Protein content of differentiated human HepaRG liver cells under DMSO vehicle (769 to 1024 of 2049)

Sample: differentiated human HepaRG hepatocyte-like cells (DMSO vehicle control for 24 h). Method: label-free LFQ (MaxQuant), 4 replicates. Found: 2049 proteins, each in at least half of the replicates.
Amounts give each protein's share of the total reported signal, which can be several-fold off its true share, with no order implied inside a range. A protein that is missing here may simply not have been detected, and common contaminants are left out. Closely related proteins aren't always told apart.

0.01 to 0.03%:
Alanine--tRNA ligase, cytoplasmic (AARS1) [P49588]; ATP-binding cassette sub-family D member 3 (ABCD3) [P28288]; Acyl-coenzyme A thioesterase 2, mitochondrial (ACOT2) [P49753]; Peroxisomal acyl-coenzyme A oxidase 1 (ACOX1) [Q15067]; Acyl-CoA synthetase short-chain family member 3, mitochondrial (ACSS3) [Q9H6R3]; Actin-related protein 2 (ACTR2) [P61160]; Actin-related protein 3 (ACTR3) [P61158]; Alcohol dehydrogenase 6 (ADH6) [P28332]; Adenosine kinase (ADK) [P55263]; S-adenosylhomocysteine hydrolase-like protein 1 (AHCYL1) [O43865]; Aminoacyl tRNA synthase complex-interacting multifunctional protein 1 (AIMP1) [Q12904]; Annexin A8-like protein 1 (ANXA8L1) [Q5VT79]; MICOS complex subunit MIC26 (APOO) [Q9BUR5]; Coatomer subunit delta (ARCN1) [P48444]; ADP-ribosylation factor 6 (ARF6) [P62330]; PRA1 family protein 3 (ARL6IP5) [O75915]; ADP-ribosylation factor-like protein 8B (ARL8B) [Q9NVJ2]; Actin-related protein 2/3 complex subunit 1B (ARPC1B) [O15143]; Actin-related protein 2/3 complex subunit 4 (ARPC4) [P59998].
Actin-related protein 2/3 complex subunit 5 (ARPC5) [O15511]; Aspartyl/asparaginyl beta-hydroxylase (ASPH) [Q12797]; Ataxin-10 (ATXN10) [Q9UBB4]; Barrier-to-autointegration factor (BANF1) [O75531]; Apoptosis regulator BAX (BAX) [Q07812]; Biliverdin reductase A (BLVRA) [P53004]; Serine hydrolase BPHL (BPHL) [Q86WA6]; Transcription factor BTF3 homolog 4 (BTF3L4) [Q96K17]; eIF5-mimic protein 2 (BZW1) [Q7L1Q6]; Calpain-1 catalytic subunit (CAPN1) [P07384]; F-actin-capping protein subunit alpha-1 (CAPZA1) [P52907]; Probable cysteine--tRNA ligase, mitochondrial (CARS2) [Q9HA77]; Hsp90 co-chaperone Cdc37 (CDC37) [Q16543]; Cadherin-2 (CDH2) [P19022]; Cyclin-dependent kinase 5 (CDK5) [Q00535]; Cofilin-2 (CFL2) [Q9Y281]; Chloride intracellular channel protein 4 (CLIC4) [Q9Y696]; Clusterin (CLU) [P10909]; COX assembly mitochondrial protein homolog (CMC1) [Q7Z7K0].
Bifunctional coenzyme A synthase (COASY) [Q13057]; Catechol O-methyltransferase (COMT) [P21964]; Coatomer subunit beta (COPB1) [P53618]; Coatomer subunit beta' (COPB2) [P35606]; Coatomer subunit epsilon (COPE) [O14579]; Coatomer subunit gamma-1 (COPG1) [Q9Y678]; Coatomer subunit zeta-1 (COPZ1) [P61923]; Ubiquinone biosynthesis protein COQ9, mitochondrial (COQ9) [O75208]; Oxygen-dependent coproporphyrinogen-III oxidase, mitochondrial (CPOX) [P36551]; Cleavage and polyadenylation specificity factor subunit 6 (CPSF6) [Q16630]; Aspartate--tRNA ligase, mitochondrial (DARS2) [Q6PI48]; Acyl-CoA-binding protein (DBI) [P07108]; DNA damage-binding protein 1 (DDB1) [Q16531]; Protein DDI1 homolog 2 (DDI2) [Q5TDH0]; Probable ATP-dependent RNA helicase DDX17 (DDX17) [Q92841]; Spliceosome RNA helicase DDX39B (DDX39B) [Q13838]; Probable ATP-dependent RNA helicase DDX5 (DDX5) [P17844]; D-glutamate cyclase, mitochondrial (DGLUCY) [Q7Z3D6]; Diablo IAP-binding mitochondrial protein (DIABLO) [Q9NR28].
DnaJ homolog subfamily A member 2 (DNAJA2) [O60884]; Ethylmalonyl-CoA decarboxylase (ECHDC1) [Q9NTX5]; Eukaryotic translation initiation factor 2 subunit 1 (EIF2S1) [P05198]; Eukaryotic translation initiation factor 2 subunit 3 (EIF2S3/EIF2S3B) [P41091]; Eukaryotic translation initiation factor 3 subunit A (EIF3A) [Q14152]; Eukaryotic translation initiation factor 3 subunit C (EIF3C/EIF3CL) [Q99613]; Eukaryotic translation initiation factor 3 subunit D (EIF3D) [O15371]; Eukaryotic translation initiation factor 3 subunit I (EIF3I) [Q13347]; Eukaryotic initiation factor 4A-II (EIF4A2) [Q14240]; Eukaryotic translation initiation factor 4B (EIF4B) [P23588]; Eukaryotic translation initiation factor 4E (EIF4E) [P06730]; Eukaryotic translation initiation factor 5 (EIF5) [P55010]; Elongin-B (ELOB) [Q15370]; Elongin-C (ELOC) [Q15369]; Bifunctional glutamate/proline--tRNA ligase (EPRS1) [P07814]; Enhancer of rudimentary homolog (ERH) [P84090]; Endoplasmic reticulum resident protein 44 (ERP44) [Q9BS26]; Extended synaptotagmin-1 (ESYT1) [Q9BSJ8]; Extended synaptotagmin-2 (ESYT2) [A0FGR8].
EZH inhibitory protein (EZHIP) [Q86X51]; Oxaloacetate tautomerase FAHD1, mitochondrial (FAHD1) [Q6P587]; Oxaloacetate tautomerase FAHD2A, mitochondrial (FAHD2A/FAHD2B) [Q96GK7]; Peptidyl-prolyl cis-trans isomerase FKBP2 (FKBP2) [P26885]; Ras GTPase-activating protein-binding protein 1 (G3BP1) [Q13283]; Galactokinase (GALK1) [P51570]; Galactose-1-phosphate uridylyltransferase (GALT) [P07902]; Glycine--tRNA ligase (GARS1) [P41250]; Glutamate--cysteine ligase regulatory subunit (GCLM) [P48507]; Glutathione hydrolase 5 proenzyme (GGT5) [P36269]; Glyoxalase domain-containing protein 4 (GLOD4) [Q9HC38]; Glycine N-acyltransferase (GLYAT) [Q6IB77]; Guanine nucleotide-binding protein G(I)/G(S)/G(T) subunit beta-2 (GNB2) [P62879]; GrpE protein homolog 1, mitochondrial (GRPEL1) [Q9HAV7]; Eukaryotic peptide chain release factor GTP-binding subunit ERF3A (GSPT1) [P15170]; Glutathione S-transferase Mu 1 (GSTM1) [P09488]; Histone H1.0 (H1-0) [P07305]; GDH/6PGL endoplasmic bifunctional protein (H6PD) [O95479]; Histidine--tRNA ligase, cytoplasmic (HARS1) [P12081].
Vigilin (HDLBP) [Q00341]; Heme-binding protein 1 (HEBP1) [Q9NRV9]; HIG1 domain family member 1A, mitochondrial (HIGD1A) [Q9Y241]; HLA class I histocompatibility antigen, C alpha chain (HLA-C) [P10321]; Histamine N-methyltransferase (HNMT) [P50135]; Heterogeneous nuclear ribonucleoprotein A3 (HNRNPA3) [P51991]; Heterogeneous nuclear ribonucleoprotein M (HNRNPM) [P52272]; Heterogeneous nuclear ribonucleoprotein U-like protein 1 (HNRNPUL1) [Q9BUJ2]; Hippocalcin-like protein 1 (HPCAL1/HPCA) [P37235]; Estradiol 17-beta-dehydrogenase 11 (HSD17B11) [Q8NBQ5]; Heat shock 70 kDa protein 4 (HSPA4) [P34932]; E3 ubiquitin-protein ligase HUWE1 (HUWE1) [Q7Z6Z7]; Gamma-interferon-inducible lysosomal thiol reductase (IFI30) [P13284]; Interleukin-18 (IL18) [Q14116]; Integrin alpha-3 (ITGA3) [P26006]; Lysine--tRNA ligase (KARS1) [Q15046]; Alpha-ketoglutarate dehydrogenase component 4 (KGD4) [P82909]; Far upstream element-binding protein 2 (KHSRP) [Q92945]; Kinesin-1 heavy chain (KIF5B) [P33176].
Importin subunit beta-1 (KPNB1) [Q14974]; Kinectin (KTN1) [Q86UP2]; Endoribonuclease LACTB2 (LACTB2) [Q53H82]; LIM and SH3 domain protein 1 (LASP1) [Q14847]; Probable D-lactate dehydrogenase, mitochondrial (LDHD) [Q86WU2]; Phospholysine phosphohistidine inorganic pyrophosphate phosphatase (LHPP) [Q9H008]; Lon protease homolog, mitochondrial (LONP1) [P36776]; Putative RNA-binding protein Luc7-like 2 (LUC7L2) [Q9Y383]; Acyl-protein thioesterase 1 (LYPLA1) [O75608]; Mesencephalic astrocyte-derived neurotrophic factor (MANF) [P55145]; Microtubule-associated protein 4 (MAP4) [P27816]; Microtubule-associated protein RP/EB family member 1 (MAPRE1) [Q15691]; Methionine adenosyltransferase 2 subunit beta (MAT2B) [Q9NZL9]; NAD-dependent malic enzyme, mitochondrial (ME2) [P23368]; MICOS complex subunit MIC13 (MICOS13) [Q5XKP0]; Small ribosomal subunit protein mS27 (MRPS27) [Q92552]; Small ribosomal subunit protein bS6m (MRPS6) [P82932]; S-methyl-5'-thioadenosine phosphorylase (MTAP) [Q13126]; Mitochondrial carrier homolog 1 (MTCH1) [Q9NZJ7].
MYG1 exonuclease (MYG1) [Q9HB07]; Myosin-14 (MYH14) [Q7Z406]; Unconventional myosin-Ic (MYO1C) [O00159]; Nascent polypeptide-associated complex subunit alpha, muscle-specific form (NACA) [E9PAV3]; NADH dehydrogenase [ubiquinone] 1 alpha subcomplex subunit 2 (NDUFA2) [O43678]; NADH dehydrogenase [ubiquinone] 1 alpha subcomplex subunit 6 (NDUFA6) [P56556]; NADH dehydrogenase [ubiquinone] 1 alpha subcomplex subunit 9, mitochondrial (NDUFA9) [Q16795]; Acyl carrier protein, mitochondrial (NDUFAB1) [O14561]; NADH dehydrogenase [ubiquinone] 1 beta subcomplex subunit 1 (NDUFB1) [O75438]; NADH dehydrogenase [ubiquinone] 1 beta subcomplex subunit 4 (NDUFB4) [O95168]; NADH dehydrogenase [ubiquinone] 1 beta subcomplex subunit 6 (NDUFB6) [O95139]; NADH dehydrogenase [ubiquinone] 1 beta subcomplex subunit 8, mitochondrial (NDUFB8) [O95169]; NADH dehydrogenase [ubiquinone] 1 beta subcomplex subunit 9 (NDUFB9) [Q9Y6M9]; NADH dehydrogenase [ubiquinone] 1 subunit C2 (NDUFC2/NDUFC2-KCTD14) [O95298]; NADH dehydrogenase [ubiquinone] iron-sulfur protein 3, mitochondrial (NDUFS3) [O75489]; NADH dehydrogenase [ubiquinone] iron-sulfur protein 5 (NDUFS5) [O43920]; NADH dehydrogenase [ubiquinone] iron-sulfur protein 6, mitochondrial (NDUFS6) [O75380]; NADH dehydrogenase [ubiquinone] iron-sulfur protein 7, mitochondrial (NDUFS7) [O75251]; NADH dehydrogenase [ubiquinone] flavoprotein 1, mitochondrial (NDUFV1) [P49821].
NADH dehydrogenase [ubiquinone] flavoprotein 2, mitochondrial (NDUFV2) [P19404]; Deaminated glutathione amidase (NIT1) [Q86X76]; 5'-nucleotidase domain-containing protein 1 (NT5DC1) [Q5TFE4]; OCIA domain-containing protein 2 (OCIAD2) [Q56VL3]; Oxysterol-binding protein-related protein 1 (OSBPL1A) [Q9BXW6]; Ubiquitin thioesterase OTUB1 (OTUB1) [Q96FW1]; Polyadenylate-binding protein 4 (PABPC4) [Q13310]; Bifunctional 3'-phosphoadenosine 5'-phosphosulfate synthase 2 (PAPSS2) [O95340]; Proliferating cell nuclear antigen (PCNA) [P12004]; Programmed cell death protein 6 (PDCD6) [O75340]; Retrotransposon-derived protein PEG10 (PEG10) [Q86TG7]; ATP-dependent 6-phosphofructokinase, liver type (PFKL) [P17858]; Phosphopentomutase (PGM2) [Q96G03]; Phosphoacetylglucosamine mutase (PGM3) [O95394]; Membrane-associated progesterone receptor component 2 (PGRMC2) [O15173]; D-3-phosphoglycerate dehydrogenase (PHGDH) [O43175]; Peptidyl-prolyl cis-trans isomerase NIMA-interacting 1 (PIN1) [Q13526]; Peroxisomal sarcosine oxidase (PIPOX) [Q9P0Z9]; Pirin (PIR) [O00625].
Plasminogen receptor (KT) (PLGRKT) [Q9HBL7]; Plastin-3 (PLS3) [P13797]; Polyribonucleotide nucleotidyltransferase 1, mitochondrial (PNPT1) [Q8TCS8]; Serum paraoxonase/arylesterase 2 (PON2) [Q15165]; Serine/threonine-protein phosphatase 2A catalytic subunit alpha isoform (PPP2CA) [P67775]; Lysosomal Pro-X carboxypeptidase (PRCP) [P42785]; DNA-dependent protein kinase catalytic subunit (PRKDC) [P78527]; Endothelial protein C receptor (PROCR) [Q9UNN8]; Ribose-phosphate pyrophosphokinase 1 (PRPS1) [P60891]; Proteasome subunit beta type-2 (PSMB2) [P49721]; Proteasome subunit beta type-3 (PSMB3) [P49720]; Proteasome subunit beta type-4 (PSMB4) [P28070]; 26S proteasome regulatory subunit 4 (PSMC1) [P62191]; 26S proteasome regulatory subunit 7 (PSMC2) [P35998]; 26S proteasome regulatory subunit 6B (PSMC4) [P43686]; 26S proteasome regulatory subunit 10B (PSMC6) [P62333]; 26S proteasome non-ATPase regulatory subunit 1 (PSMD1) [Q99460]; 26S proteasome non-ATPase regulatory subunit 13 (PSMD13) [Q9UNM6]; 26S proteasome non-ATPase regulatory subunit 2 (PSMD2) [Q13200].
26S proteasome non-ATPase regulatory subunit 6 (PSMD6) [Q15008]; 26S proteasome non-ATPase regulatory subunit 7 (PSMD7) [P51665]; Prostaglandin E synthase 2 (PTGES2) [Q9H7Z7]; Glycogen phosphorylase, brain form (PYGB) [P11216]; Glutamine--tRNA ligase (QARS1) [P47897]; Ras-related protein Rab-14 (RAB14) [P61106]; Ras-related protein Rab-2A (RAB2A) [P61019]; UV excision repair protein RAD23 homolog B (RAD23B) [P54727]; Ras-related protein Ral-A (RALA) [P11233]; Receptor expression-enhancing protein 5 (REEP5) [Q00765]; Receptor expression-enhancing protein 6 (REEP6) [Q96HR9]; Transforming protein RhoA (RHOA) [P61586]; RNA-binding protein RO60 (RO60) [P10155]; Ribulose-phosphate 3-epimerase (RPE) [Q96AT9]; Small ribosomal subunit protein eS28 (RPS28) [P62857]; Reticulon-4 (RTN4) [Q9NQC3]; RNA transcription, translation and transport factor protein (RTRAF) [Q9Y224]; Serum amyloid A-1 protein (SAA1/SAA2) [P0DJI8]; Ribosome maturation protein SBDS (SBDS) [Q9Y3A5].
45 kDa calcium-binding protein (SDF4) [Q9BRK5]; Protein SEC13 homolog (SEC13) [P55735]; Protein transport protein Sec23A (SEC23A) [Q15436]; Protein transport protein Sec31A (SEC31A) [O94979]; Septin-10 (SEPTIN10) [Q9P0V9]; Serpin B6 (SERPINB6) [P35237]; Serpin H1 (SERPINH1) [P50454]; Mitochondrial carnitine/acylcarnitine carrier protein (SLC25A20) [O43772]; Mitochondrial adenyl nucleotide antiporter SLC25A24 (SLC25A24) [Q6NUK1]; Amino acid transporter heavy chain SLC3A2 (SLC3A2) [P08195]; Small nuclear ribonucleoprotein Sm D3 (SNRPD3) [P62318]; Small nuclear ribonucleoprotein-associated protein N (SNRPN/SNRPB) [P63162]; Superoxide dismutase [Cu-Zn] (SOD1) [P00441]; Signal peptidase complex subunit 2 (SPCS2) [Q15005]; Serine/arginine-rich splicing factor 2 (SRSF2) [Q01130]; Metalloreductase STEAP3 (STEAP3) [Q658P3]; Serine-threonine kinase receptor-associated protein (STRAP) [Q9Y3F4]; Dolichyl-diphosphooligosaccharide--protein glycosyltransferase subunit STT3A (STT3A) [P46977]; Inactive C-alpha-formylglycine-generating enzyme 2 (SUMF2) [Q8NBJ7].
Heterogeneous nuclear ribonucleoprotein Q (SYNCRIP) [O60506]; Synaptojanin-2-binding protein (SYNJ2BP) [P57105]; Mitochondrial import inner membrane translocase subunit Tim10 (TIMM10) [P62072]; Mitochondrial import inner membrane translocase subunit TIM50 (TIMM50) [Q3ZCQ8]; Mitochondrial import inner membrane translocase subunit Tim9 (TIMM9) [Q9Y5J7]; Transmembrane 9 superfamily member 3 (TM9SF3) [Q9HD45]; Calcium load-activated calcium channel (TMCO1) [Q9UM00]; Transmembrane emp24 domain-containing protein 4 (TMED4) [Q7Z7H5]; Transmembrane protein 205 (TMEM205) [Q6UW68]; Toll-interacting protein (TOLLIP) [Q9H0E2]; Tropomyosin alpha-1 chain (TPM1) [P09493]; Transcription intermediary factor 1-beta (TRIM28) [Q13263]; Translocator protein (TSPO) [P30536]; Thymidine phosphorylase (TYMP) [P19971]; Splicing factor U2AF 35 kDa subunit (U2AF1) [Q01081]; Ubiquitin-conjugating enzyme E2 D2 (UBE2D2/UBE2D3) [P62837]; Ubiquitin-conjugating enzyme E2 L3 (UBE2L3) [P68036]; Ubiquitin-fold modifier 1 (UFM1) [P61960]; UDP-glucose:glycoprotein glucosyltransferase 1 (UGGT1) [Q9NYU2].
UDP-glucuronosyltransferase 2A3 (UGT2A3) [Q6UWM9]; UDP-glucuronosyltransferase 2B4 (UGT2B4) [P06133]; Uroporphyrinogen decarboxylase (UROD) [P06132]; Valine--tRNA ligase (VARS1) [P26640]; Vitamin K epoxide reductase complex subunit 1 (VKORC1) [Q9BQB6]; Vacuolar protein sorting-associated protein 29 (VPS29) [Q9UBQ0]; Vacuolar protein sorting-associated protein 35 (VPS35) [Q96QK1]; Tryptophan--tRNA ligase, cytoplasmic (WARS1) [P23381]; 14-3-3 protein eta (YWHAH) [Q04917].